## Pom121 Nuclear envelope pore membrane protein POM 121, Mus musculus

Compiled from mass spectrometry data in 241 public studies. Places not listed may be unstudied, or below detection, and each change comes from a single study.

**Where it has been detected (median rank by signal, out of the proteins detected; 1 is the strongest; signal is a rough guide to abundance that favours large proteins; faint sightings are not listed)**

  embryo head: rank 1400 of 7400 (1 study)
  MH22a cells: rank 1300 of 6300 (1 study)
  pancreatic cancer cells: rank 1700 of 7100 (1 study)
  glomerulus: rank 1800 of 7200 (2 studies, 1200 to 2500)
  primary neurons: rank 2200 of 9200 (1 study)
  ML-1 cells: rank 1900 of 7000 (1 study)
  Neuro-2a cells: rank 2000 of 6900 (3 studies, 960 to 2400)
  MutuDC cells: rank 2000 of 6400 (1 study)
  CGR8 cells: rank 1900 of 6000 (1 study)
  dorsal root ganglion: rank 2400 of 8800 (2 studies, 1500 to 3300)
  CD4+ T cells: rank 2200 of 7100 (6 studies, 1500 to 3700)
  NIH-3T3 cells: rank 2200 of 6800 (3 studies, 820 to 2800)
  BMA3.1A7 cells: rank 2000 of 5500 (1 study)
  lung neutrophils: rank 1700 of 3800 (1 study)
  J774A.1 cells: rank 2100 of 5900 (1 study)
  MEF cells: rank 2000 of 5100 (1 study)
  intestinal crypts: rank 1700 of 3800 (2 studies, 1500 to 2000)
  blood progenitor cells: rank 2600 of 8300 (1 study)
  mIMCD-3 cells: rank 2000 of 4700 (1 study)
  cortical neurons (Mus musculus with West Nile virus): rank 2000 of 4800 (1 study)
  calvaria: rank 2000 of 4600 (1 study)
  anterior presomitic mesoderm: rank 2600 of 7500 (1 study)
  posterior presomitic mesoderm: rank 2600 of 7400 (1 study)
  spermatogonia: rank 2300 of 5900 (2 studies, 1600 to 3100)
  hepatoma cells: rank 2800 of 8600 (1 study)
  activated B cells: rank 2700 of 7800 (2 studies, 2300 to 3100)
  forebrain excitatory neurons: rank 2100 of 4700 (1 study)
  neural retina: rank 2300 of 5300 (1 study)
  CD8+ T cells: rank 2600 of 6700 (11 studies, middle half 2000 to 3600)
  retina: rank 2400 of 6100 (2 studies, 2000 to 2900)
  naive CD4+ T cells: rank 2000 of 4200 (2 studies, 1500 to 2600)
  GT1-7 cells: rank 2000 of 4200 (1 study)
  osteoclasts: rank 1900 of 3400 (1 study)
  cytotoxic T cells: rank 2700 of 6600 (5 studies, 2100 to 3300)
  retinal progenitor cells: rank 2300 of 4700 (1 study)
  somites: rank 2900 of 7500 (1 study)
  mast cells: rank 2700 of 6600 (1 study)
  LLC cells: rank 2500 of 5500 (1 study)
  induced regulatory T cells: rank 2100 of 3800 (1 study)
  embryonic fibroblasts: rank 2800 of 6800 (13 studies, middle half 1900 to 3500)
  immortalized bone marrow-derived macrophages: rank 2600 of 5600 (2 studies, 2200 to 2900)
  gastruloids: rank 2600 of 5500 (1 study)
  neural stem cells: rank 2800 of 6200 (2 studies, 2200 to 3300)
  embryonic stem cells: rank 2500 of 5100 (20 studies, middle half 2100 to 2800)
  cortical neurons: rank 2700 of 5800 (4 studies, 1400 to 3700)
  bone marrow inflammatory monocytes: rank 3000 of 6700 (1 study)
  cancer-associated fibroblasts: rank 2700 of 5500 (1 study)
  fibroblasts: rank 2900 of 6400 (2 studies, 2200 to 3600)
  hepatocytes: rank 3100 of 7100 (2 studies, 2700 to 3500)
  lymph node T cells: rank 3100 of 7000 (1 study)
  muscle stem cells: rank 3100 of 6900 (1 study)
  T cells: rank 2900 of 6100 (3 studies, 1800 to 3100)
  tenocytes: rank 2900 of 6200 (1 study)
  B cells: rank 2900 of 6000 (3 studies, 2100 to 3500)
  Pfa1 cells: rank 2400 of 4100 (1 study)
  spleen B cells: rank 2900 of 5900 (2 studies, 2500 to 3300)
  head: rank 2900 of 5800 (1 study)
  RAW264.7 cells: rank 2900 of 5700 (2 studies, 2600 to 3100)
  spermatocytes: rank 3200 of 7000 (1 study)
  intestinal epithelial cells: rank 3300 of 7300 (1 study)
  Paneth cells (Mus musculus with Salmonella enterica): rank 2600 of 4600 (1 study)
  spinal cord neural stem cells: rank 2800 of 5400 (1 study)
  LM3 cells: rank 2900 of 5800 (1 study)
  primary myoblasts: rank 2700 of 5000 (2 studies, 2200 to 3300)
  Paneth cells: rank 2600 of 4600 (1 study)
  Th2 cells: rank 3300 of 7200 (2 studies, 1900 to 4600)
  microglia: rank 3200 of 6700 (6 studies, 2400 to 4200)
  IMG microglial cells: rank 3400 of 7700 (2 studies, 3000 to 3800)
  ileum: rank 3000 of 6100 (1 study)
  distal colon: rank 3100 of 6000 (1 study)
  B16 cells: rank 3000 of 5600 (1 study)
  embryo: rank 3100 of 5700 (1 study)
  proximal colon: rank 3100 of 5900 (1 study)
  bEnd.3 cells: rank 3000 of 5600 (1 study)
  bone marrow monocytes: rank 2600 of 4100 (1 study)
  skin fibroblasts: rank 3000 of 5400 (1 study)
  brain: rank 4100 of 9700 (2 studies, 3900 to 4300)
  bone marrow-derived macrophages: rank 3500 of 7000 (4 studies, 2800 to 4300)
  pluripotent stem cells: rank 3500 of 7000 (1 study)
  peritoneal exudate cells: rank 2900 of 4700 (1 study)
  small cell lung cancer cells: rank 3200 of 5700 (1 study)
  Ba/F3 cells: rank 3200 of 5700 (1 study)
  blastocyst: rank 3000 of 5200 (2 studies, 2500 to 3600)
  bone marrow pro/pre-B cells: rank 2700 of 4200 (1 study)
  round spermatids: rank 3600 of 7000 (1 study)
  natural killer cells: rank 3000 of 4600 (1 study)
  cerebral cortex: rank 3800 of 7500 (2 studies, 3300 to 4200)
  AML cells: rank 3300 of 5600 (1 study)
  peritoneal mast cells: rank 3000 of 4700 (1 study)
  skeletal muscle: rank 3400 of 6100 (2 studies, 2500 to 4400)
  activated CD4+ T cells: rank 3000 of 4600 (2 studies, 3000 to 3100)
  B16-F10 cells: rank 3800 of 7400 (1 study)
  forearm bone: rank 3600 of 6400 (1 study)
  intestinal organoids: rank 3000 of 4600 (1 study)
  marginal zone B cells: rank 3200 of 4900 (1 study)
  splenic marginal zone B cells: rank 3200 of 4900 (1 study)
  lung: rank 3800 of 7100 (4 studies, 3400 to 4700)
  preCFU-E bone marrow progenitors: rank 3100 of 4400 (1 study)
  small intestine epithelium: rank 3200 of 4900 (1 study)
  MIN6 cells: rank 4200 of 8300 (1 study)
  cardiac outflow tract: rank 3700 of 6200 (1 study)
  colon: rank 4400 of 8800 (3 studies, 2500 to 4400)
  E0771 cells: rank 3600 of 6000 (1 study)
  cerebellum: rank 3800 of 6400 (2 studies, 3500 to 4100)
  pancreatic epithelial cells: rank 3400 of 5400 (1 study)
  glomeruli: rank 4600 of 9700 (1 study)
  lung fibroblasts: rank 4000 of 7100 (1 study)
  brown adipose tissue: rank 4200 of 7900 (1 study)
  spleen: rank 4400 of 8200 (6 studies, 2000 to 5100)
  paw skin: rank 4000 of 6900 (2 studies, 3900 to 4100)
  pelvis: rank 3800 of 6100 (1 study)
  colon epithelium (Mus musculus with Citrobacter rodentium): rank 3900 of 6300 (1 study)
  striatum: rank 4600 of 8800 (1 study)
  subcutaneous adipose tissue: rank 4600 of 8700 (1 study)
  brain endothelial cells: rank 4200 of 7200 (1 study)
  embryonic cerebral cortex: rank 3600 of 5300 (1 study)
  pancreas: rank 4400 of 7900 (1 study)
  pancreatic cancer organoids: rank 3600 of 5100 (1 study)
  thymus: rank 4500 of 7900 (2 studies, 3600 to 5300)
  podocytes: rank 4400 of 7400 (1 study)
  BV-2 cells: rank 4000 of 6200 (3 studies, 3200 to 4500)
  kidney: rank 4200 of 6800 (3 studies, 2800 to 5700)
  pancreatic islets: rank 4700 of 8500 (2 studies, 4100 to 5300)
  hematopoietic progenitor cells: rank 4200 of 6600 (1 study)
  visceral adipose tissue: rank 4800 of 8700 (1 study)
  blood myeloid cells: rank 4000 of 6000 (1 study)
  colon epithelial cells: rank 4300 of 6800 (3 studies, 3000 to 4500)
  thoracic aorta: rank 4600 of 7900 (1 study)
  liver: rank 4500 of 7400 (13 studies, middle half 3700 to 5600)
  kidney tubules: rank 4100 of 6100 (2 studies, 3800 to 4500)
  ovary: rank 4700 of 7900 (1 study)
  spinal cord macrophages: rank 4900 of 8400 (1 study)
  spinal cord stem cell cultures: rank 4800 of 7700 (1 study)
  liver sinusoidal endothelial cells: rank 4500 of 6500 (1 study)
  gonadal white adipocytes: rank 4900 of 7600 (1 study)
  hippocampus: rank 4900 of 7300 (1 study)
  forebrain: rank 5100 of 7600 (1 study)
  kidney glomerulus: rank 5500 of 8800 (1 study)
  intestine: rank 5200 of 7800 (2 studies, 4900 to 5600)
  testis: rank 5600 of 8400 (3 studies, 3300 to 5800)

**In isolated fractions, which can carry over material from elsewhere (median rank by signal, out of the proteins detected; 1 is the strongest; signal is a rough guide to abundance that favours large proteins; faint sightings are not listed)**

  brain, pericentric heterochromatin: rank 410 of 2800 (1 study)
  forebrain excitatory neurons, nucleus: rank 430 of 2100 (1 study)
  pluripotent stem cells, chromatin: rank 760 of 5600 (1 study)
  embryonic stem cells, chromatin: rank 740 of 3500 (5 studies, 420 to 990)
  embryonic stem cells, nucleus: rank 880 of 4900 (2 studies, 870 to 880)
  early differentiated embryonic stem cells, chromatin: rank 990 of 4200 (1 study)
  epiblast stem cells, chromatin: rank 1100 of 4000 (1 study)
  brain microvessels, microvascular fragments: rank 2300 of 9100 (1 study)

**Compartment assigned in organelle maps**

  nuclear chromatin: E14TG2a cells
  chromatin: E14TG2a cells

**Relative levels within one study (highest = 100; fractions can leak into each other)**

  brain pericentric heterochromatin 100, liver pericentric heterochromatin 19, liver nucleus 7, brain nucleus 5
  microglia 100, BV-2 cells 27, cultured microglia 10
  dorsal root ganglion 100, paw skin 71, dorsal spinal cord 45
  fractions of neural stem cells: nucleus 100, whole 37, cytosol 4

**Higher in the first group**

  LPS + IL-4 stimulation vs naive, in primary B cells from mouse lymph nodes, activated in culture: 1.7-fold (n=3)
  activated vs naive, in primary B cells from mouse lymph nodes: 2.4-fold (n=3)
  anti-CD40 (40 h) vs naive, in B cells purified from lymph nodes of adult C57BL/6 mice: 1.6-fold (n=3)
  anti-CD40 + IL-4 (40 h) vs naive, in B cells purified from lymph nodes of adult C57BL/6 mice: 2-fold (n=3)
  anti-IgM (40 h) vs naive, in B cells purified from lymph nodes of adult C57BL/6 mice: 2-fold (n=3)
  anti-IgM + anti-CD40 (40 h) vs naive, in B cells purified from lymph nodes of adult C57BL/6 mice: 2.1-fold (n=3); this study has 2 more such comparisons
  CD3/CD28 stimulation for 48 h vs not stimulated, Foxk1 knockout, in CD8+ T cells from wild-type mice: 1.5-fold (n=4)
  DSS colitis day 80 vs healthy, in decellularized extracellular matrix of colon from mice: 1.8-fold (n=5)
  CYLD-deficient vs wild-type, day 4 of reprogramming, in mouse embryonic fibroblasts and early iPSC colonies during reprogramming with Yamanaka factors: 1.6-fold (n=3)
  serum/LIF steady state vs 2iL ground state, in mouse E14Tg2a embryonic stem cells: 1.6-fold (n=3)
  epiblast-like stem cells (72 h) vs 2iL ground state, in mouse E14Tg2a embryonic stem cells: 2-fold (n=3)
  2iL to serum/LIF for 1 day vs 2iL, in mouse E14Tg2a embryonic stem cells: 1.6-fold (n=3)
  2iL to serum/LIF for 3 days vs 2iL, in mouse E14Tg2a embryonic stem cells: 1.7-fold (n=3)
  CHIR99021 only (PD0325901 withdrawn) for 3 days vs 2iL, in mouse E14Tg2a embryonic stem cells: 2-fold (n=3)
  epiblast-like cells (48 h differentiation) vs naive embryonic stem cells, both wild type, in epiblast-like cells differentiated for 48 h from mouse J1 embryonic stem cells vs naive mouse J1 embryonic stem cells cultured in 2i/LIF: 1.6-fold (n=3)
  72 h vs 0 h, in mouse embryonic stem cell-derived gastruloids: 1.7-fold (n=3)
  96 h vs 0 h, in mouse embryonic stem cell-derived gastruloids: 2-fold (n=3)
  120 h vs 0 h, in mouse embryonic stem cell-derived gastruloids: 1.5-fold (n=3)
  wild-type Citrobacter rodentium infection vs uninfected, in intestinal epithelial cells isolated from the colon of mice: 1.4-fold (n=2)
  ischemia-reperfusion injury vs sham, both on methionine-deprived diet, in kidney of male mice: 2-fold (n=3)
  osmotic stress (sucrose 450 mosm/L, 24 h) vs control medium, both mock transfected, in mouse embryonic fibroblast (MEF) cells: 1.5-fold (n=5)
  osmotic stress (sucrose 450 mosm/L, 24 h) vs control medium, both Bpgm knockdown, in mouse embryonic fibroblast (MEF) cells: 1.5-fold (n=5)
  24 h activation with anti-CD3/CD28 vs resting, young mice, in naive CD4+ T cells purified from spleens of mice: 1.9-fold (n=3)
  siRNA knockdown vs negative control siRNA, in cultured NG2-positive pericytes from mouse skin: 2.8-fold (n=3)
  24 h 2D culture of primary hepatocytes vs whole liver, in primary hepatocytes isolated from liver of adult male C57BL/6NTac mice and 2D-cultured vs liver of adult male C57BL/6NTac mice: 2.1-fold (n=8)

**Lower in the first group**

  TLR9 ligand added vs none, in Rock1 knockout B cells stimulated with anti-IgM and anti-CD40, in splenic CD23+ B cells from mice, purified and stimulated in vitro: 1.3-fold (n=4)
  Ant2 knockout vs wild type, in CD8 T cells from spleen of mice: quantified only in Wild type (n=5)
  NMDA-induced chemical LTD vs untreated, in primary cortical neurons cultured from E16.5 C57BL/6 mouse embryos: 1.6-fold (n=4)
  2i + LIF medium vs serum + LIF medium, in chromatin purified by SPACE from 46C mouse embryonic stem cells: 1.5-fold (n=2)
  dTAG-V1 (24 h) vs DMSO, in ZFP143-FKBP knock-in E14 mouse embryonic stem cells: 1.5-fold (n=4)
  GLP-1RA/tesaglitazar conjugate vs vehicle, in hypothalamus of male diet-induced obese C57BL/6J mice: 1.6-fold (n=5)
  differentiated enterocyte-like state (Wnt inhibition with IWP-2) vs crypt-like state (Wnt stimulation with CHIR99021), in mini-gut organoids grown from mouse Lgr5+ intestinal stem cells in Matrigel: 2.7-fold (n=3)
  differentiated (Wnt inhibition, IWP-2) vs crypt-like (Wnt stimulation, CHIR99021), in mini-gut organoids grown in Matrigel from mouse Lgr5+ intestinal stem cells: 2.6-fold (n=3)
  4 weeks vs 1 week of age, in kidney of C57BL/6J mice: 3.3-fold (n=10)
  IgE and IL-4 vs untreated, in cultured primary mouse mast cells: 1.5-fold (n=4)
  tirapazamine-resistant subline (kept in 5 µM tirapazamine) vs parental line, in mouse MH22a hepatoma cells: 1.4-fold (n=3)
  BSO for 14 h vs untreated, in Txnrd1 knockout cells, in mouse Pfa1 cells: 4.3-fold (n=5)

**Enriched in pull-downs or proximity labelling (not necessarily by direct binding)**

  biotin-labelled p300 proximity pull-down vs no-biotin control, in streptavidin pull-downs from mouse gastruloids expressing a p300 proximity-labelling fusion: 2.1-fold (n=3)
  HOXA5 pull-down vs IgG control, in chromatin immunoprecipitates from formaldehyde-crosslinked lung of C57BL/6N mice: quantified only in HOXA5 (n=4)
  HA-FLAG-CCNF pull-down vs HA-FLAG-TBC1D7 pull-down, in anti-HA pull-downs from mouse N2a cells stably expressing HA-FLAG-tagged proteins: quantified only in CCNF bait (n=3)

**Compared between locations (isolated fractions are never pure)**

  pericentric heterochromatin vs whole nuclei, brain, in Mus musculus brain: 20-fold higher (n=3)
  dorsal spinal cord vs dorsal root ganglia, in Mus musculus: 2.2-fold lower (n=6)
  nucleus vs whole cell input, in mouse neural stem cells: 2.7-fold higher (n=4)
  nucleus vs cytosol, in mouse neural stem cells: 23-fold higher (n=4)

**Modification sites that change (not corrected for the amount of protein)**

  S116 phosphorylation (Q8K3Z9): BCNU and auranofin (2 h) vs untreated, both stimulated with insulin, in 3T3-L1 adipocytes differentiated in culture from fibroblasts: 4.4-fold higher (n=4)
  S116 phosphorylation (Q8K3Z9): insulin (100 nM, 10 min) vs no insulin, in control cells, in mouse 3T3-L1 adipocytes differentiated in culture: quantified only in control insulin (n=6)
  S116 phosphorylation (Q8K3Z9): insulin (100 nM, 10 min) vs no insulin, in dexamethasone-treated cells, in mouse 3T3-L1 adipocytes differentiated in culture: quantified only in dex insulin (n=4)
  S116 phosphorylation (Q8K3Z9): insulin (100 nM, 10 min) vs no insulin, in MPQ-treated cells, in mouse 3T3-L1 adipocytes differentiated in culture: quantified only in MPQ insulin (n=4)
  S116 phosphorylation (Q8K3Z9): chronic insulin vs untreated, both insulin-stimulated, in mouse 3T3-L1 adipocytes differentiated in culture: 9.1-fold lower (n=4)
  S116 phosphorylation (Q8K3Z9): TNF vs untreated, both insulin-stimulated, in mouse 3T3-L1 adipocytes differentiated in culture: 1.9-fold lower (n=4)
  S116 phosphorylation (Q8K3Z9): 450 mOsm/l medium vs 350 mOsm/l control, both at 37 °C, in quiescent primary lung fibroblasts from mice, grown to confluence in culture: 1.4-fold lower (n=2)
  S116 phosphorylation (Q8K3Z9): 32 °C vs 37 °C, both in 350 mOsm/l medium, in quiescent primary lung fibroblasts from mice, grown to confluence in culture: 1.9-fold lower (n=2)
  S159 phosphorylation (Q8K3Z9): insulin (100 nM, 10 min) vs no insulin, in control cells, in mouse 3T3-L1 adipocytes differentiated in culture: 1.7-fold higher (n=6)
  S159 phosphorylation (Q8K3Z9): insulin (100 nM, 10 min) vs no insulin, in antimycin A-treated cells, in mouse 3T3-L1 adipocytes differentiated in culture: 1.7-fold higher (n=4)
  S159 phosphorylation (Q8K3Z9): JAK2 V617F vs wild-type JAK2, both untreated, in mouse Ba/F3 pro-B cells expressing JAK2: 3.6-fold higher (n=4)
  S159 phosphorylation (Q8K3Z9): Ybx1 shRNA knockdown vs non-targeting shRNA, in mouse Ba/F3 pro-B cells expressing JAK2 V617F: 3.1-fold lower (n=4)
  S244 phosphorylation (Q8K3Z9): etoposide (0.5 µM, 4 h) vs untreated, in mouse embryonic stem cells grown in SILAC medium: 2.9-fold lower (n=2)
  S273 phosphorylation (Q8K3Z9): etoposide (0.5 µM, 4 h) vs untreated, in mouse embryonic stem cells grown in SILAC medium: 2-fold lower (n=2)
  S349 phosphorylation (Q8K3Z9): 30 min of epiblast-like cell induction vs untreated, in mouse embryonic stem cells (E14TG2a) differentiated towards epiblast-like cells: 6.5-fold higher (n=4)
  S349 phosphorylation (Q8K3Z9): 1 h of epiblast-like cell induction vs untreated, in mouse embryonic stem cells (E14TG2a) differentiated towards epiblast-like cells: 6-fold higher (n=4)
  S349 phosphorylation (Q8K3Z9): 4OHT induction of cRAF-ErT2 (2 h) vs non-induced, both with DMSO, in Erk1-knockout, Erk2-null mouse embryonic stem cells expressing analogue-sensitive Erk2 Q103A and inducible cRAF-ErT2: 1.6-fold higher (n=3)
  S349 phosphorylation (Q8K3Z9): 1-NM-PP1 vs DMSO pretreatment, both with 4OHT induction, in Erk1-knockout, Erk2-null mouse embryonic stem cells expressing analogue-sensitive Erk2 Q103A and inducible cRAF-ErT2: 1.9-fold lower (n=3)
  S352 phosphorylation (Q8K3Z9): EPO vs untreated, wild-type JAK2, in mouse Ba/F3 pro-B cells expressing JAK2: 6.9-fold higher (n=4)
  S352 phosphorylation (Q8K3Z9): ruxolitinib and EPO vs EPO alone, wild-type JAK2, in mouse Ba/F3 pro-B cells expressing JAK2: quantified only in WT EPO (n=4)
  S352 phosphorylation (Q8K3Z9): HBSS starvation (1 h) vs fed DMEM, in ULK1-re-expressing cells, in ULK1/ULK2 double knockout mouse embryonic fibroblasts: 2.2-fold higher (n=5)
  S352 phosphorylation (Q8K3Z9): 5 min of epiblast-like cell induction vs untreated, in mouse embryonic stem cells (E14TG2a) differentiated towards epiblast-like cells: 11-fold higher (n=4)
  S352 phosphorylation (Q8K3Z9): 30 min of epiblast-like cell induction vs untreated, in mouse embryonic stem cells (E14TG2a) differentiated towards epiblast-like cells: 13-fold higher (n=4)
  S352 phosphorylation (Q8K3Z9): 1 h of epiblast-like cell induction vs untreated, in mouse embryonic stem cells (E14TG2a) differentiated towards epiblast-like cells: 12-fold higher (n=4)
  S352 phosphorylation (Q8K3Z9): 6 h of epiblast-like cell induction vs untreated, in mouse embryonic stem cells (E14TG2a) differentiated towards epiblast-like cells: 3.5-fold higher (n=4)
  S354 phosphorylation (Q8K3Z9): chronic insulin vs untreated, both insulin-stimulated, in mouse 3T3-L1 adipocytes differentiated in culture: 6.1-fold lower (n=4)
  S354 phosphorylation (Q8K3Z9): 4OHT induction of cRAF-ErT2 (2 h) vs non-induced, both with DMSO, in Erk1-knockout, Erk2-null mouse embryonic stem cells expressing analogue-sensitive Erk2 Q103A and inducible cRAF-ErT2: 2.2-fold higher (n=3)
  S354 phosphorylation (Q8K3Z9): 1-NM-PP1 vs DMSO pretreatment, both with 4OHT induction, in Erk1-knockout, Erk2-null mouse embryonic stem cells expressing analogue-sensitive Erk2 Q103A and inducible cRAF-ErT2: 2.5-fold lower (n=3)
  S355 phosphorylation (Q8K3Z9): dexamethasone vs untreated, both insulin-stimulated, in mouse 3T3-L1 adipocytes differentiated in culture: 2.2-fold higher (n=4)
  S355 phosphorylation (Q8K3Z9): antimycin A vs untreated, both insulin-stimulated, in mouse 3T3-L1 adipocytes differentiated in culture: 3-fold higher (n=4)
  S355 phosphorylation (Q8K3Z9): dexamethasone vs untreated, both unstimulated, in mouse 3T3-L1 adipocytes differentiated in culture: 2.1-fold higher (n=4)
  S355 phosphorylation (Q8K3Z9): antimycin A vs untreated, both unstimulated, in mouse 3T3-L1 adipocytes differentiated in culture: 2.3-fold higher (n=4)
  S355 phosphorylation (Q8K3Z9): ruxolitinib and EPO vs EPO alone, wild-type JAK2, in mouse Ba/F3 pro-B cells expressing JAK2: 2.5-fold lower (n=4)
  S355 phosphorylation (Q8K3Z9): human ULK1 re-expression vs vector control, both starved in HBSS, in ULK1/ULK2 double knockout mouse embryonic fibroblasts: 1.9-fold higher (n=5)
  S367 phosphorylation (Q8K3Z9): JAK2 V617F vs wild-type JAK2, both untreated, in mouse Ba/F3 pro-B cells expressing JAK2: 2.9-fold higher (n=4)
  S367 phosphorylation (Q8K3Z9): EPO vs untreated, wild-type JAK2, in mouse Ba/F3 pro-B cells expressing JAK2: 2.5-fold higher (n=4)
  S367 phosphorylation (Q8K3Z9): ruxolitinib and EPO vs EPO alone, wild-type JAK2, in mouse Ba/F3 pro-B cells expressing JAK2: 2.6-fold lower (n=4)
  S367 phosphorylation (Q8K3Z9): HBSS starvation (1 h) vs fed DMEM, in ULK1-re-expressing cells, in ULK1/ULK2 double knockout mouse embryonic fibroblasts: 2.4-fold lower (n=5)
  S369 phosphorylation (Q8K3Z9): etoposide (0.5 µM, 4 h) vs untreated, in mouse embryonic stem cells grown in SILAC medium: 1.8-fold higher (n=2)
  S370 phosphorylation (Q8K3Z9): JAK2 V617F vs wild-type JAK2, both untreated, in mouse Ba/F3 pro-B cells expressing JAK2: 2.5-fold higher (n=4)
  S370 phosphorylation (Q8K3Z9): EPO vs untreated, wild-type JAK2, in mouse Ba/F3 pro-B cells expressing JAK2: 2.1-fold higher (n=4)
  S370 phosphorylation (Q8K3Z9): ruxolitinib and EPO vs EPO alone, wild-type JAK2, in mouse Ba/F3 pro-B cells expressing JAK2: 2.6-fold lower (n=4)
  S373 phosphorylation (Q8K3Z9): JAK2 V617F vs wild-type JAK2, both untreated, in mouse Ba/F3 pro-B cells expressing JAK2: 2.6-fold higher (n=4)
  S373 phosphorylation (Q8K3Z9): ruxolitinib and EPO vs EPO alone, wild-type JAK2, in mouse Ba/F3 pro-B cells expressing JAK2: 2.5-fold lower (n=4)
  S373 phosphorylation (UID187131): 0.1 Gy X-rays vs unirradiated, 0.5 h after irradiation, in mouse IB10 embryonic stem cells: 1.6-fold higher (n=6)
  S409 phosphorylation (Q8K3Z9): insulin (100 nM, 10 min) vs no insulin, in MPQ-treated cells, in mouse 3T3-L1 adipocytes differentiated in culture: 2.7-fold lower (n=4)
  S413 phosphorylation (Q8K3Z9): chronic insulin vs untreated, both insulin-stimulated, in mouse 3T3-L1 adipocytes differentiated in culture: 2.5-fold higher (n=4)
  S413 phosphorylation (Q8K3Z9): 72 h of epiblast-like cell induction vs untreated, in mouse embryonic stem cells (E14TG2a) differentiated towards epiblast-like cells: 3-fold higher (n=4)
  S413 phosphorylation (Q8K3Z9): 32 °C vs 37 °C, both in 350 mOsm/l medium, in quiescent primary lung fibroblasts from mice, grown to confluence in culture: 1.6-fold higher (n=2)
  S413 phosphorylation (Q8K3Z9): day 3 vs day 1 after plating, wild-type Erk1, in mouse NIH3T3 cell clones stably expressing human Erk1: 4.7-fold lower (n=3)
  S416 phosphorylation (Q8K3Z9): 72 h of epiblast-like cell induction vs untreated, in mouse embryonic stem cells (E14TG2a) differentiated towards epiblast-like cells: 3.3-fold higher (n=4)
  S416 phosphorylation (UID116404): 0.1 Gy X-rays vs unirradiated, 0.5 h after irradiation, in mouse IB10 embryonic stem cells: 1.5-fold lower (n=6)
  S417 phosphorylation (Q8K3Z9): JAK2 V617F vs wild-type JAK2, both untreated, in mouse Ba/F3 pro-B cells expressing JAK2: 6.6-fold higher (n=4)
  S417 phosphorylation (Q8K3Z9): 72 h of epiblast-like cell induction vs untreated, in mouse embryonic stem cells (E14TG2a) differentiated towards epiblast-like cells: 4.9-fold higher (n=4)
  S441 phosphorylation (Q8K3Z9): ruxolitinib and EPO vs EPO alone, wild-type JAK2, in mouse Ba/F3 pro-B cells expressing JAK2: 4.8-fold lower (n=4)
  S582 phosphorylation (Q8K3Z9): BCNU and auranofin (2 h) vs untreated, both stimulated with insulin, in 3T3-L1 adipocytes differentiated in culture from fibroblasts: 2.1-fold higher (n=4)
  S588 phosphorylation (Q8K3Z9): insulin (100 nM, 10 min) vs no insulin, in control cells, in mouse 3T3-L1 adipocytes differentiated in culture: quantified only in control insulin (n=6)
  S588 phosphorylation (Q8K3Z9): insulin (100 nM, 10 min) vs no insulin, in MPQ-treated cells, in mouse 3T3-L1 adipocytes differentiated in culture: quantified only in MPQ insulin (n=4)
  S588 phosphorylation (Q8K3Z9): dexamethasone vs untreated, both insulin-stimulated, in mouse 3T3-L1 adipocytes differentiated in culture: 1.7-fold higher (n=4)
  S588 phosphorylation (Q8K3Z9): TNF vs untreated, both insulin-stimulated, in mouse 3T3-L1 adipocytes differentiated in culture: 1.9-fold lower (n=4)
  S613 phosphorylation (Q8K3Z9): antimycin A vs untreated, both insulin-stimulated, in mouse 3T3-L1 adipocytes differentiated in culture: 1.6-fold lower (n=4)
  S83 phosphorylation (Q8K3Z9): human ULK1 re-expression vs vector control, both starved in HBSS, in ULK1/ULK2 double knockout mouse embryonic fibroblasts: 2.9-fold higher (n=5)
  T421 phosphorylation (Q8K3Z9): day 3 vs day 1 after plating, Erk1 R84H, in mouse NIH3T3 cell clones stably expressing human Erk1: 2.4-fold lower (n=3)
  T604 phosphorylation (Q8K3Z9): dexamethasone vs untreated, both insulin-stimulated, in mouse 3T3-L1 adipocytes differentiated in culture: 2.1-fold higher (n=4)
  T604 phosphorylation (Q8K3Z9): ruxolitinib and EPO vs EPO alone, wild-type JAK2, in mouse Ba/F3 pro-B cells expressing JAK2: 1.9-fold lower (n=4)
  T708 phosphorylation (Q8K3Z9): insulin (100 nM, 10 min) vs no insulin, in MPQ-treated cells, in mouse 3T3-L1 adipocytes differentiated in culture: quantified only in MPQ insulin (n=4)
  T708 phosphorylation (Q8K3Z9): dexamethasone vs untreated, both insulin-stimulated, in mouse 3T3-L1 adipocytes differentiated in culture: 2.8-fold higher (n=4)